XP_005671204.1 (annexin A11 isoform X2), Sus scrofa

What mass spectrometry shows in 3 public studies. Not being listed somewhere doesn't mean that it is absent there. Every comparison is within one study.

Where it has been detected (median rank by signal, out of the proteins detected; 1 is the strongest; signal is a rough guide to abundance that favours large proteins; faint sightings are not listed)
heart  rank 460 of 1300 (2 studies, 430 to 490)
muscle satellite cells  rank 670 of 2700 (1 study)
skeletal muscle (upper arm)  rank 550 of 1600 (1 study)
skeletal muscle (thigh)  rank 570 of 1700 (1 study)
skeletal muscle  rank 640 of 1800 (2 studies, 530 to 740)
triceps brachii muscle  rank 540 of 950 (1 study)